**Saccharomyces cerevisiae YDR381C-A Uncharacterized mitochondrial outer membrane protein YDR381C-A**

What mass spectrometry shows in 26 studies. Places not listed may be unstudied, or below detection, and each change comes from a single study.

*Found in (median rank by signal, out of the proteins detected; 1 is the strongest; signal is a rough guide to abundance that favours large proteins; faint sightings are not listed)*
  cultured cells — #1900 of 3700 (19 studies, middle half 1700 to 2500)

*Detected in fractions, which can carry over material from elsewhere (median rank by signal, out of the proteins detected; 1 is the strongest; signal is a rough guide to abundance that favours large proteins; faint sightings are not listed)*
  cultured cells, mitochondria — #590 of 2800 (3 studies, 370 to 610)
  cultured cells, nucleus — #900 of 3300 (1 study)

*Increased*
  nitrogen limitation (C/N 50) vs carbon limitation [Saccharomyces cerevisiae chemostat cultures at dilution rate 0.2 per hour]: 3x (n=2)
  nitrogen limitation (C/N 115) vs carbon limitation [Saccharomyces cerevisiae chemostat cultures at dilution rate 0.2 per hour]: 2.4x (n=2)
  ubc4 deletion vs wild type [exponentially growing Saccharomyces cerevisiae W303 cells in YEPD medium at 25 °C]: 1.3x (n=3)
  oleate vs glucose as carbon source [whole cells of Saccharomyces cerevisiae strain BY4741]: 1.5x (n=4)

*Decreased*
  Hsf1 depletion with Msn2/Msn4 deletion vs control strain, at 42 °C for 30 min [Saccharomyces cerevisiae anchor-away strain cells]: 1.9x (n=3)
  2 h recovery vs YPE growth, wild type [Saccharomyces cerevisiae cells]: 2.1x (n=3)

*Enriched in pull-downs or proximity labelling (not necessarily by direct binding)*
  Pwp2-GFP pull-down vs GFP alone, both with b2-DHFR clogger induced [GFP-Trap pull-downs from baker's yeast cells]: quantified only in Pwp2 clogger (n=4)
  Mic60-PA pull-down vs untagged wild-type control [Protein A affinity purifications from Saccharomyces cerevisiae mitochondria]: quantified only in Mic60-PA (n=4)